## Phosphosite changes in human SW837 colorectal cancer cells after 72 h of MRTX1257 (1 to 445 of 1780)

SW837 colorectal adenocarcinoma cells depend on a KRAS G12C mutation. MRTX1257 covalently inactivates this mutant KRAS and suppresses ERK signalling. Cells were exposed to 20 nM MRTX1257 or DMSO for 72 hours before phosphopeptide enrichment and isobaric-tag quantification.

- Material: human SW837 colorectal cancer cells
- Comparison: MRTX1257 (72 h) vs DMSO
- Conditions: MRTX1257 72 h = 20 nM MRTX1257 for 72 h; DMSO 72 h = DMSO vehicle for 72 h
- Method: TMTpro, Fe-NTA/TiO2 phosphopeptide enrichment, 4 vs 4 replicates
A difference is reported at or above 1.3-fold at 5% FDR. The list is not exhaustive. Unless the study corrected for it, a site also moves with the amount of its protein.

Of 7662 phosphorylation sites tested, 934 were higher and 846 lower in “MRTX1257 72 h” than in “DMSO 72 h”.

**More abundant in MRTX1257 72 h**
gene,residue,accession,factor,same_direction_in,q
SRSF6,S196,Q13247,11-fold,4/4,0.007
CLIP2,S202,Q9UDT6,11-fold,4/4,0.005
TRA2A,S98,Q13595,9.9-fold,4/4,0.006
SRSF2,S212,Q01130,9.6-fold,4/4,0.008
SRSF7,S179,Q16629,9.6-fold,4/4,0.007
SRRM2,S935,Q9UQ35,9.5-fold,4/4,0.006
SSRP1,S671,Q08945,9.4-fold,4/4,0.006
THRAP3,S740,Q9Y2W1,9.3-fold,4/4,0.007
LEO1,S614,Q8WVC0,8.5-fold,4/4,0.006
CTR9,S1068,Q6PD62,8-fold,4/4,0.02
SRSF2,S208,Q01130,7.8-fold,4/4,0.006
CDK18,S16,Q07002,6.9-fold,4/4,0.005
ZNF638,S490,Q14966,6.6-fold,4/4,0.006
U2SURP,S932,O15042,6.5-fold,4/4,0.007
CTR9,S1072,Q6PD62,6.4-fold,4/4,0.008
PRPF40A,S883,O75400,6.3-fold,4/4,0.005
LEO1,T302,Q8WVC0,6.1-fold,4/4,0.007
SRRM1,S607,Q8IYB3,6.1-fold,4/4,0.005
LEO1,S610,Q8WVC0,6-fold,4/4,0.006
SRRM1,S209,Q8IYB3,5.9-fold,4/4,0.007
TRA2B,S97,P62995,5.8-fold,4/4,0.006
SRRM2,S1517,Q9UQ35,5.7-fold,4/4,0.006
SRSF3,S160,P84103,5.6-fold,4/4,0.01
SRRM2,T2092,Q9UQ35,5.6-fold,4/4,0.02
SRRM2,S1478,Q9UQ35,5.5-fold,4/4,0.007
SRRM1,S211,Q8IYB3,5.3-fold,4/4,0.01
EIF5B,S589,O60841,5.3-fold,4/4,0.005
SUPT16H,S982,Q9Y5B9,5.3-fold,4/4,0.01
HDGFL2,S370,Q7Z4V5,5.2-fold,4/4,0.008
SRRM2,S2729,Q9UQ35,5.1-fold,4/4,0.01
SRRM2,S2090,Q9UQ35,5.1-fold,4/4,0.02
TRA2A,T88,Q13595,5-fold,4/4,0.008
RANBP3,S101,Q9H6Z4,4.9-fold,4/4,0.007
SON,S2013,P18583,4.8-fold,4/4,0.008
SRSF1,S242,Q07955,4.8-fold,4/4,0.004
SRRM1,S706,Q8IYB3,4.7-fold,4/4,0.005
EIF5B,S595,O60841,4.7-fold,4/4,0.005
CTR9,S1043,Q6PD62,4.7-fold,4/4,0.007
NUCKS1,S73,Q9H1E3,4.7-fold,4/4,0.008
SRRM1,S685,Q8IYB3,4.7-fold,4/4,0.005
IWS1,S365,Q96ST2,4.7-fold,4/4,0.006
SRSF3,S150,P84103,4.7-fold,4/4,0.01
SRRM2,S1521,Q9UQ35,4.6-fold,4/4,0.007
CMTR1,S55,Q8N1G2,4.6-fold,4/4,0.005
SRSF7,S223,Q16629,4.6-fold,4/4,0.009
SRSF2,S191,Q01130,4.5-fold,4/4,0.01
YTHDC1,S320,Q96MU7,4.4-fold,4/4,0.006
SRRM2,T252,Q9UQ35,4.4-fold,4/4,0.006
THRAP3,S746,Q9Y2W1,4.4-fold,4/4,0.01
PSIP1,S275,O75475,4.3-fold,4/4,0.006
SLC39A7,S275,Q92504,4.3-fold,4/4,0.005
SRRM1,S530,Q8IYB3,4.3-fold,4/4,0.007
SLC39A7,S276,Q92504,4.3-fold,4/4,0.005
ZC3H13,S1017,Q5T200,4.3-fold,4/4,0.006
SRSF10,S160,O75494,4.2-fold,4/4,0.009
NIBAN2,S696,Q96TA1,4.2-fold,4/4,0.007
SNRNP27,S63,Q8WVK2,4.2-fold,4/4,0.008
TJP1,S313,Q07157,4.2-fold,4/4,0.006
INF2,T1179,Q27J81,4.2-fold,4/4,0.02
SRRM1,S705,Q8IYB3,4.2-fold,4/4,0.007
SRRM1,S756,Q8IYB3,4.2-fold,4/4,0.006
HIRIP3,S305,Q9BW71,4.2-fold,4/4,0.008
SRRM2,S2727,Q9UQ35,4.2-fold,4/4,0.006
SRRM2,S1072,Q9UQ35,4.1-fold,4/4,0.01
PRPF40A,T932,O75400,4.1-fold,4/4,0.005
SRRM2,S1731,Q9UQ35,4.1-fold,4/4,0.006
SON,S1952,P18583,4.1-fold,4/4,0.01
TRA2A,S100,Q13595,4-fold,4/4,0.006
SRRM2,S1581,Q9UQ35,4-fold,4/4,0.007
SRRM2,S1582,Q9UQ35,4-fold,4/4,0.007
SRRM2,T1844,Q9UQ35,4-fold,4/4,0.01
TRA2B,S95,P62995,4-fold,4/4,0.006
CLIP2,S207,Q9UDT6,3.9-fold,4/4,0.005
SEC16A,S1353,O15027,3.9-fold,4/4,0.01
SRRM1,Y604,Q8IYB3,3.9-fold,4/4,0.005
MICALL2,S660,Q8IY33,3.9-fold,4/4,0.007
LEO1,S296,Q8WVC0,3.9-fold,4/4,0.006
SRSF3,S130,P84103,3.8-fold,4/4,0.006
SRRM1,S707,Q8IYB3,3.8-fold,4/4,0.009
SRSF7,S231,Q16629,3.8-fold,4/4,0.03
SRRM2,S1522,Q9UQ35,3.8-fold,4/4,0.008
SRRM1,S393,Q8IYB3,3.8-fold,4/4,0.005
ZC3H4,S94,Q9UPT8,3.8-fold,4/4,0.008
SRRM2,S2046,Q9UQ35,3.8-fold,4/4,0.02
SF1,S80,Q15637,3.7-fold,4/4,0.007
SRRM2,T2034,Q9UQ35,3.7-fold,4/4,0.01
SRRM2,S1620,Q9UQ35,3.7-fold,4/4,0.006
NHERF1,S294,O14745,3.7-fold,4/4,0.005
SRRM2,S1925,Q9UQ35,3.7-fold,4/4,0.02
RAB11FIP1,S339,Q6WKZ4,3.6-fold,4/4,0.005
SPTBN1,S2169,Q01082,3.6-fold,4/4,0.007
THRAP3,S406,Q9Y2W1,3.6-fold,4/4,0.008
NUCKS1,S75,Q9H1E3,3.6-fold,4/4,0.008
CLASRP,S475,Q8N2M8,3.5-fold,4/4,0.006
SSRP1,S668,Q08945,3.5-fold,4/4,0.005
SRRM2,S1824,Q9UQ35,3.5-fold,4/4,0.006
NUCKS1,S204,Q9H1E3,3.5-fold,4/4,0.005
SRRM1,S628,Q8IYB3,3.5-fold,4/4,0.005
SRSF5,S253,Q13243,3.4-fold,4/4,0.04
GPA33,S313,Q99795,3.4-fold,4/4,0.006
DVL3,S605,Q92997,3.4-fold,4/4,0.006
SMPD3,S289,Q9NY59,3.4-fold,4/4,0.005
PDAP1,S63,Q13442,3.4-fold,4/4,0.007
CPSF2,S548,Q9P2I0,3.4-fold,4/4,0.007
ZC3H13,S325,Q5T200,3.4-fold,4/4,0.01
FAM83A,S342,Q86UY5,3.4-fold,4/4,0.05
NFATC2IP,S92,Q8NCF5,3.4-fold,4/4,0.03
PCYT1A,S347,P49585,3.4-fold,4/4,0.01
PRCC,S159,Q92733,3.4-fold,4/4,0.03
TRA2B,S87,P62995,3.4-fold,4/4,0.01
SRRM2,S1822,Q9UQ35,3.4-fold,4/4,0.006
SYNPO,S685,Q8N3V7,3.3-fold,4/4,0.005
SYNPO,S833,Q8N3V7,3.3-fold,4/4,0.009
SRSF6,S316,Q13247,3.3-fold,4/4,0.006
EBF3,S468,Q9H4W6,3.2-fold,4/4,0.04
TJP3,S338,O95049,3.2-fold,4/4,0.008
SRRM2,S486,Q9UQ35,3.2-fold,4/4,0.007
SRRM2,S455,Q9UQ35,3.2-fold,4/4,0.007
SRRM1,S743,Q8IYB3,3.1-fold,4/4,0.006
ABLIM1,S455,O14639,3.1-fold,4/4,0.004
SCAF1,S614,Q9H7N4,3.1-fold,4/4,0.01
SRSF6,S190,Q13247,3.1-fold,4/4,0.02
ZMYND8,S486,Q9ULU4,3.1-fold,4/4,0.01
SRRM2,S1499,Q9UQ35,3.1-fold,4/4,0.007
SRRM2,S954,Q9UQ35,3.1-fold,4/4,0.01
AHNAK2,S260,Q8IVF2,3.1-fold,4/4,0.004
SRRM2,S353,Q9UQ35,3.1-fold,4/4,0.008
BUD13,S364,Q9BRD0,3.1-fold,4/4,0.02
PRP4K,S356,Q13523,3.1-fold,4/4,0.007
GCFC2,T97,P16383,3.1-fold,4/4,0.005
OSBPL8,S807,Q9BZF1,3-fold,4/4,0.01
CMTR1,S51,Q8N1G2,3-fold,4/4,0.005
SRRM1,S605,Q8IYB3,3-fold,4/4,0.006
TRA2B,S99,P62995,3-fold,4/4,0.005
XPC,S883,Q01831,3-fold,4/4,0.005
SRRM2,S782,Q9UQ35,3-fold,4/4,0.006
DEK,S307,P35659,3-fold,4/4,0.01
THUMPD1,S88,Q9NXG2,3-fold,4/4,0.005
SRSF3,S138,P84103,2.9-fold,4/4,0.02
HDGF,S133,P51858,2.9-fold,4/4,0.005
CTR9,S1066,Q6PD62,2.9-fold,4/4,0.01
PRP4K,S239,Q13523,2.9-fold,4/4,0.004
SRRM2,S973,Q9UQ35,2.9-fold,4/4,0.01
SMPD3,S291,Q9NY59,2.9-fold,4/4,0.006
CTPS1,S571,P17812,2.9-fold,4/4,0.008
NUCKS1,S79,Q9H1E3,2.9-fold,4/4,0.005
SRRM2,S817,Q9UQ35,2.9-fold,4/4,0.006
SMARCC2,S304,Q8TAQ2,2.9-fold,4/4,0.02
RABL6,T599,Q3YEC7,2.9-fold,4/4,0.008
TRA2B,S37,P62995,2.9-fold,4/4,0.007
STXBP5L,S772,Q9Y2K9,2.9-fold,4/4,0.007
SMPD3,Y212,Q9NY59,2.8-fold,4/4,0.007
SRRM2,T2022,Q9UQ35,2.8-fold,4/4,0.02
SRRM2,S2020,Q9UQ35,2.8-fold,4/4,0.02
SRRM1,S715,Q8IYB3,2.8-fold,4/4,0.009
ETDC,S52,A0A1B0GVM5,2.8-fold,4/4,0.006
SRSF7,S192,Q16629,2.8-fold,4/4,0.04
PCYT1A,S319,P49585,2.8-fold,4/4,0.01
UNC93B1,S550,Q9H1C4,2.8-fold,4/4,0.005
PRP4K,S294,Q13523,2.8-fold,4/4,0.006
SRRM2,S1729,Q9UQ35,2.8-fold,4/4,0.01
MED1,S1479,Q15648,2.8-fold,4/4,0.005
SRRM2,S820,Q9UQ35,2.8-fold,4/4,0.006
SMPD3,S209,Q9NY59,2.7-fold,4/4,0.007
NUCKS1,T202,Q9H1E3,2.7-fold,4/4,0.01
ACIN1,S655,Q9UKV3,2.7-fold,4/4,0.01
THRAP3,S55,Q9Y2W1,2.7-fold,4/4,0.01
TJP1,S166,Q07157,2.7-fold,4/4,0.007
NOX1,S549,Q9Y5S8,2.7-fold,4/4,0.02
SRRM1,S752,Q8IYB3,2.7-fold,4/4,0.006
LLGL2,S965,Q6P1M3,2.7-fold,4/4,0.03
SRRM1,T581,Q8IYB3,2.7-fold,4/4,0.006
IWS1,S315,Q96ST2,2.7-fold,4/4,0.01
ABLIM1,S435,O14639,2.7-fold,4/4,0.005
SRRM1,S452,Q8IYB3,2.7-fold,4/4,0.006
MCM3,T722,P25205,2.7-fold,4/4,0.008
YTHDC1,T148,Q96MU7,2.7-fold,4/4,0.007
SRSF1,S205,Q07955,2.7-fold,4/4,0.005
GTPBP4,S472,Q9BZE4,2.7-fold,4/4,0.005
SRSF7,S227,Q16629,2.7-fold,4/4,0.04
SRRM2,T903,Q9UQ35,2.6-fold,4/4,0.004
CTNND1,S352,O60716,2.6-fold,4/4,0.006
CLASRP,S531,Q8N2M8,2.6-fold,4/4,0.02
CHERP,S804,Q8IWX8,2.6-fold,4/4,0.007
NKTR,S1420,P30414,2.6-fold,4/4,0.01
FOXK1,T436,P85037,2.6-fold,4/4,0.007
ACIN1,S595,Q9UKV3,2.6-fold,4/4,0.04
CTNND1,S346,O60716,2.6-fold,4/4,0.04
IWS1,S400,Q96ST2,2.6-fold,4/4,0.01
SRRM2,S1732,Q9UQ35,2.6-fold,4/4,0.02
YTHDC1,S308,Q96MU7,2.6-fold,4/4,0.005
DSP,S2606,P15924,2.6-fold,4/4,0.005
GTPBP1,S47,O00178,2.5-fold,4/4,0.006
BCLAF1,S222,Q9NYF8,2.5-fold,4/4,0.008
SFSWAP,S870,Q12872,2.5-fold,4/4,0.01
PRKAR2A,S80,P13861,2.5-fold,4/4,0.005
RALBP1,S92,Q15311,2.5-fold,4/4,0.005
TJP3,S319,O95049,2.5-fold,4/4,0.006
RALBP1,S48,Q15311,2.5-fold,4/4,0.006
XRN2,S501,Q9H0D6,2.5-fold,4/4,0.006
IWS1,S54,Q96ST2,2.5-fold,4/4,0.04
SRRM1,S391,Q8IYB3,2.5-fold,4/4,0.005
SYNPO,S854,Q8N3V7,2.5-fold,4/4,0.006
IWS1,S513,Q96ST2,2.5-fold,4/4,0.01
SAMHD1,S18,Q9Y3Z3,2.5-fold,4/4,0.005
ABCF1,T108,Q8NE71,2.4-fold,4/4,0.009
RELCH,T183,Q9P260,2.4-fold,4/4,0.006
MCM6,T259,Q14566,2.4-fold,4/4,0.005
CLASRP,S533,Q8N2M8,2.4-fold,4/4,0.04
SRRM1,S551,Q8IYB3,2.4-fold,4/4,0.03
NUCKS1,S132,Q9H1E3,2.4-fold,4/4,0.007
SUPT16H,S986,Q9Y5B9,2.4-fold,4/4,0.04
AKAP17A,S640,Q02040,2.4-fold,4/4,0.009
ZNF185,S531,O15231,2.4-fold,4/4,0.006
HIRIP3,S223,Q9BW71,2.4-fold,4/4,0.02
CLIP2,S204,Q9UDT6,2.4-fold,4/4,0.006
PRPF40A,S885,O75400,2.4-fold,4/4,0.005
CIR1,S394,Q86X95,2.4-fold,4/4,0.01
CNTLN,S515,Q9NXG0,2.4-fold,4/4,0.02
PRPF40A,S938,O75400,2.4-fold,4/4,0.006
SRCIN1,S289,Q9C0H9,2.4-fold,4/4,0.01
MMP14,S2,P50281,2.4-fold,4/4,0.02
RBM10,S738,P98175,2.4-fold,4/4,0.03

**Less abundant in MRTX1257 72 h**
gene,residue,accession,factor,same_direction_in,q
DKC1,S21,O60832,9.1-fold,4/4,0.005
TOP2A,S1525,P11388,6.6-fold,3/3,0.007
TPD52L1,S149,Q16890,5.2-fold,4/4,0.03
NOLC1,S643,Q14978,4.5-fold,4/4,0.004
CD2AP,S458,Q9Y5K6,4.4-fold,4/4,0.02
NPM1,S254,P06748,4.3-fold,4/4,0.006
DKC1,S513,O60832,4.3-fold,4/4,0.01
FMNL2,S171,Q96PY5,4-fold,4/4,0.005
MELK,S529,Q14680,4-fold,4/4,0.03
SRFBP1,S264,Q8NEF9,3.9-fold,4/4,0.02
DEK,S51,P35659,3.9-fold,4/4,0.02
RSL1D1,T465,O76021,3.7-fold,4/4,0.04
PAICS,S27,P22234,3.7-fold,4/4,0.004
NPM1,T199,P06748,3.6-fold,4/4,0.01
RSL1D1,T464,O76021,3.6-fold,4/4,0.01
SYTL2,S511,Q9HCH5,3.5-fold,4/4,0.004
TOP2A,S1377,P11388,3.5-fold,4/4,0.006
RALGAPA1,T754,Q6GYQ0,3.3-fold,4/4,0.01
STMN1,S63,P16949,3.3-fold,4/4,0.02
NCL,T76,P19338,3.2-fold,4/4,0.004
ATP1A1,Y55,P05023,3.2-fold,4/4,0.03
IRS1,S1222,P35568,3-fold,4/4,0.01
CBX3,S93,Q13185,2.9-fold,4/4,0.005
DSP,S1127,P15924,2.9-fold,4/4,0.01
EIF2S2,S2,P20042,2.8-fold,4/4,0.02
POLR3C,S204,Q9BUI4,2.8-fold,4/4,0.02
MKI67,S108,P46013,2.8-fold,4/4,0.006
EML4,S176,Q9HC35,2.8-fold,4/4,0.03
SSB,S366,P05455,2.8-fold,4/4,0.02
ERCC6L,S1028,Q2NKX8,2.8-fold,4/4,0.006
TOP2A,S1247,P11388,2.8-fold,4/4,0.005
NRP1,S894,O14786,2.8-fold,4/4,0.004
EIF4B,S445,P23588,2.8-fold,4/4,0.006
CAP1,S34,Q01518,2.7-fold,4/4,0.005
NAP1L4,S125,Q99733,2.7-fold,4/4,0.009
PPP6R3,S617,Q5H9R7,2.7-fold,4/4,0.01
FTH1,S179,P02794,2.7-fold,4/4,0.01
MKI67,T1213,P46013,2.7-fold,4/4,0.005
TELO2,S836,Q9Y4R8,2.7-fold,4/4,0.03
FLNA,S1084,P21333,2.6-fold,4/4,0.002
BCLAF1,S385,Q9NYF8,2.6-fold,4/4,0.01
MKI67,S2828,P46013,2.6-fold,4/4,0.006
EEF1D,S162,P29692,2.6-fold,4/4,0.007
KIF4A,T817,O95239,2.6-fold,4/4,0.006
PLA2G4A,S437,P47712,2.6-fold,4/4,0.004
CTNNA1,S641,P35221,2.5-fold,4/4,0.009
ZC3H8,S77,Q8N5P1,2.5-fold,4/4,0.02
NCL,T106,P19338,2.5-fold,4/4,0.004
ATG4B,S383,Q9Y4P1,2.5-fold,4/4,0.02
MCM3,S711,P25205,2.5-fold,4/4,0.007
SH3KBP1,S230,Q96B97,2.5-fold,4/4,0.02
COIL,T303,P38432,2.5-fold,4/4,0.04
SVIL,S707,O95425,2.5-fold,4/4,0.02
LIMCH1,S718,Q9UPQ0,2.5-fold,4/4,0.03
PAK2,T143,Q13177,2.5-fold,4/4,0.01
ABCF1,S22,Q8NE71,2.5-fold,4/4,0.005
MET,Y1234,P08581,2.5-fold,4/4,0.006
NCL,T99,P19338,2.5-fold,4/4,0.03
STIP1,S481,P31948,2.4-fold,4/4,0.007
TOP2A,S1106,P11388,2.4-fold,4/4,0.006
OTUD4,S893,Q01804,2.4-fold,4/4,0.01
PA2G4,S2,Q9UQ80,2.4-fold,4/4,0.02
TMPO,S184,P42166,2.4-fold,4/4,0.006
FLNB,S983,O75369,2.4-fold,4/4,0.003
ARL6IP4,S148,Q66PJ3,2.4-fold,4/4,0.006
MARCKSL1,S104,P49006,2.4-fold,4/4,0.04
SLC4A1AP,S412,Q9BWU0,2.4-fold,4/4,0.008
MKI67,S1937,P46013,2.4-fold,4/4,0.005
RIF1,S2348,Q5UIP0,2.4-fold,4/4,0.01
CLSPN,S83,Q9HAW4,2.4-fold,4/4,0.01
PTPN12,S435,Q05209,2.4-fold,4/4,0.01
STK39,S385,Q9UEW8,2.4-fold,4/4,0.02
MKI67,S2827,P46013,2.4-fold,4/4,0.007
H1-3,T147,P16402,2.3-fold,4/4,0.04
AP3B1,S276,O00203,2.3-fold,4/4,0.02
NCAPG,S674,Q9BPX3,2.3-fold,4/4,0.004
PBK,S59,Q96KB5,2.3-fold,4/4,0.005
DDX21,S89,Q9NR30,2.3-fold,4/4,0.005
DENND1A,S592,Q8TEH3,2.3-fold,4/4,0.04
RBM8A,S56,Q9Y5S9,2.3-fold,4/4,0.005
CHORDC1,T199,Q9UHD1,2.3-fold,4/4,0.006
TJP2,S1159,Q9UDY2,2.3-fold,4/4,0.02
MKI67,T1315,P46013,2.3-fold,4/4,0.004
SCRIB,S1508,Q14160,2.3-fold,4/4,0.008
NOLC1,S397,Q14978,2.3-fold,4/4,0.02
TJP2,Y1166,Q9UDY2,2.3-fold,4/4,0.02
PTPRA,Y798,P18433,2.3-fold,4/4,0.04
HNRNPK,S284,P61978,2.2-fold,4/4,0.01
TNK2,S810,Q07912,2.2-fold,4/4,0.02
METAP2,S74,P50579,2.2-fold,4/4,0.01
FOXK2,S170,Q01167,2.2-fold,4/4,0.02
ITGB4,S1696,P16144,2.2-fold,4/4,0.003
TTC1,S83,Q99614,2.2-fold,4/4,0.004
NAA10,S205,P41227,2.2-fold,4/4,0.01
MAGED2,S247,Q9UNF1,2.2-fold,4/4,0.009
NIFK,S247,Q9BYG3,2.2-fold,4/4,0.03
MKI67,T1923,P46013,2.2-fold,4/4,0.004
STUB1,S19,Q9UNE7,2.2-fold,4/4,0.03
MKI67,S2466,P46013,2.2-fold,4/4,0.004
KPNA2,S62,P52292,2.2-fold,4/4,0.004
SYAP1,S313,Q96A49,2.2-fold,4/4,0.009
BCLAF1,Y383,Q9NYF8,2.2-fold,4/4,0.03
NPM1,S243,P06748,2.2-fold,4/4,0.007
RPS3A,S263,P61247,2.2-fold,4/4,0.006
FLNA,S1533,P21333,2.1-fold,4/4,0.004
ARAP1,S229,Q96P48,2.1-fold,4/4,0.03
EIF2S2,S67,P20042,2.1-fold,4/4,0.03
CENPF,S3023,P49454,2.1-fold,4/4,0.009
ARAP1,Y231,Q96P48,2.1-fold,4/4,0.01
RPS2,S264,P15880,2.1-fold,4/4,0.02
NUFIP2,S652,Q7Z417,2.1-fold,4/4,0.02
GIGYF2,S160,Q6Y7W6,2.1-fold,4/4,0.02
NOLC1,T188,Q14978,2.1-fold,4/4,0.004
SBNO1,S794,A3KN83,2.1-fold,4/4,0.009
RPL18,S130,Q07020,2.1-fold,4/4,0.007
RRP1B,S245,Q14684,2.1-fold,4/4,0.03
EIF5B,S164,O60841,2.1-fold,4/4,0.01
LRRFIP1,S16,Q32MZ4,2.1-fold,4/4,0.005
TSEN54,S267,Q7Z6J9,2.1-fold,4/4,0.01
TNC,S70,P24821,2.1-fold,4/4,0.006
SYNRG,S473,Q9UMZ2,2.1-fold,4/4,0.01
SCAF1,S965,Q9H7N4,2.1-fold,4/4,0.05
CHAF1A,S65,Q13111,2.1-fold,4/4,0.005
RSF1,S473,Q96T23,2.1-fold,4/4,0.01
USP10,S547,Q14694,2.1-fold,4/4,0.005
FLII,S856,Q13045,2.1-fold,4/4,0.003
MKI67,T1167,P46013,2-fold,4/4,0.005
TMEM200A,S397,Q86VY9,2-fold,4/4,0.005
CHMP7,S417,Q8WUX9,2-fold,4/4,0.01
HDLBP,S944,Q00341,2-fold,4/4,0.005
UCK2,S254,Q9BZX2,2-fold,4/4,0.03
KIF1B,S1487,O60333,2-fold,4/4,0.02
MKI67,T761,P46013,2-fold,4/4,0.005
AHCTF1,S1541,Q8WYP5,2-fold,4/4,0.01
PKMYT1,T455,Q99640,2-fold,4/4,0.02
TUBA4A,S48,P68366,2-fold,4/4,0.007
SSRP1,S444,Q08945,2-fold,4/4,0.02
LEO1,S658,Q8WVC0,2-fold,4/4,0.02
RPL4,S295,P36578,2-fold,4/4,0.007
MKI67,S374,P46013,2-fold,4/4,0.005
PSIP1,T141,O75475,2-fold,4/4,0.02
KIF1B,S1454,O60333,2-fold,4/4,0.02
DDX21,S121,Q9NR30,2-fold,4/4,0.008
CBX3,S176,Q13185,2-fold,4/4,0.01
EPB41L2,S87,O43491,2-fold,4/4,0.006
CTNND1,S899,O60716,2-fold,4/4,0.02
MASTL,S598,Q96GX5,2-fold,4/4,0.01
CARMIL1,S122,Q5VZK9,2-fold,4/4,0.04
EPB41,S92,P11171,2-fold,4/4,0.02
CHD7,S2956,Q9P2D1,2-fold,4/4,0.007
POLR1G,S285,O15446,2-fold,4/4,0.005
TMPO,S351,P42166,2-fold,4/4,0.005
MKI67,T1801,P46013,2-fold,4/4,0.005
CHD8,S2008,Q9HCK8,2-fold,4/4,0.005
PRRC2C,S878,Q9Y520,2-fold,4/4,0.004
NPM1,T219,P06748,2-fold,4/4,0.006
MPRIP,T542,Q6WCQ1,2-fold,4/4,0.02
MKI67,T2406,P46013,2-fold,4/4,0.006
SDCBP,S6,O00560,1.9-fold,4/4,0.03
ATP11C,S1126,Q8NB49,1.9-fold,4/4,0.008
LRBA,S1100,P50851,1.9-fold,4/4,0.005
EIF3J,S11,O75822,1.9-fold,4/4,0.01
OCIAD1,S108,Q9NX40,1.9-fold,4/4,0.006
ITGB4,S1494,P16144,1.9-fold,4/4,0.02
RANBP2,S1160,P49792,1.9-fold,4/4,0.009
NPM1,Y67,P06748,1.9-fold,4/4,0.005
BCLAF1,S397,Q9NYF8,1.9-fold,4/4,0.04
EPHA2,Y594,P29317,1.9-fold,4/4,0.006
ATXN2L,S306,Q8WWM7,1.9-fold,4/4,0.006
BAZ2A,S1783,Q9UIF9,1.9-fold,4/4,0.006
PDS5A,T1208,Q29RF7,1.9-fold,4/4,0.04
RSL1D1,T415,O76021,1.9-fold,4/4,0.006
GIT2,S415,Q14161,1.9-fold,4/4,0.009
EPB41L2,S715,O43491,1.9-fold,4/4,0.02
NUF2,S247,Q9BZD4,1.9-fold,4/4,0.005
LARP1,S548,Q6PKG0,1.9-fold,4/4,0.005
EIF3H,S183,O15372,1.9-fold,4/4,0.004
ZFC3H1,S502,O60293,1.9-fold,4/4,0.02
LRRFIP1,S714,Q32MZ4,1.9-fold,4/4,0.003
LARP4,S647,Q71RC2,1.9-fold,4/4,0.02
NOPCHAP1,S15,Q8N5I9,1.9-fold,4/4,0.02
MISP,S675,Q8IVT2,1.9-fold,4/4,0.01
LIG1,T233,P18858,1.9-fold,4/4,0.01
ANKS1A,S663,Q92625,1.9-fold,4/4,0.03
MACF1,S4521,Q9UPN3,1.9-fold,4/4,0.01
SPAG9,S332,O60271,1.9-fold,4/4,0.004
ABCF1,S228,Q8NE71,1.9-fold,4/4,0.03
RAD18,S471,Q9NS91,1.9-fold,4/4,0.01
PDCD11,S1360,Q14690,1.9-fold,4/4,0.008
HMMR,S65,O75330,1.9-fold,4/4,0.01
ILF3,T592,Q12906,1.9-fold,4/4,0.006
HJURP,S448,Q8NCD3,1.9-fold,4/4,0.01
HMGA1,T78,P17096,1.9-fold,4/4,0.007
NOPCHAP1,S181,Q8N5I9,1.9-fold,4/4,0.005
SLC4A7,S242,Q9Y6M7,1.9-fold,4/4,0.006
SAFB,S601,Q15424,1.9-fold,4/4,0.03
TPX2,S654,Q9ULW0,1.9-fold,4/4,0.02
IRS1,S3,P35568,1.9-fold,4/4,0.02
NPM1,S70,P06748,1.9-fold,4/4,0.005
TRIM47,S258,Q96LD4,1.9-fold,4/4,0.02
SEC23IP,S926,Q9Y6Y8,1.8-fold,4/4,0.004
ANLN,S661,Q9NQW6,1.8-fold,4/4,0.04
KPNA3,S60,O00505,1.8-fold,4/4,0.01
CENPF,T2997,P49454,1.8-fold,4/4,0.02
RBMS2,S106,Q15434,1.8-fold,4/4,0.005
SERBP1,S197,Q8NC51,1.8-fold,4/4,0.01
PAM,S946,P19021,1.8-fold,4/4,0.007
ZNHIT3,S80,Q15649,1.8-fold,4/4,0.005
LRRFIP1,S565,Q32MZ4,1.8-fold,4/4,0.004
CDC25C,S263,P30307,1.8-fold,4/4,0.005
TMPO,S424,P42166,1.8-fold,4/4,0.004
MAP7D1,S517,Q3KQU3,1.8-fold,4/4,0.005
FBXW11,S65,Q9UKB1,1.8-fold,4/4,0.02
RELL1,S109,Q8IUW5,1.8-fold,4/4,0.006
DDX21,S71,Q9NR30,1.8-fold,4/4,0.009
NOPCHAP1,S178,Q8N5I9,1.8-fold,4/4,0.007
NCAPD2,T1339,Q15021,1.8-fold,4/4,0.03
SMTN,S779,P53814,1.8-fold,4/4,0.005
TRAPPC9,S953,Q96Q05,1.8-fold,4/4,0.008
KRTCAP2,T124,Q8N6L1,1.8-fold,4/4,0.006
IRS1,S766,P35568,1.8-fold,4/4,0.04
CEP170,S838,Q5SW79,1.8-fold,4/4,0.007

The strongest increases fall on SR splicing factors and related proteins (SRSF2, SRSF6, SRSF7, TRA2A, TRA2B, SRRM1, SRRM2), on the PAF complex subunits CTR9 and LEO1, and on the FACT subunits SSRP1 and SUPT16H. Falling sites include TOP2A, MKI67, NPM1, NOLC1 and DKC1, proteins tied to proliferation and ribosome biogenesis. After three days, shifts in protein amount and cell-cycle distribution likely contribute to these site-level differences.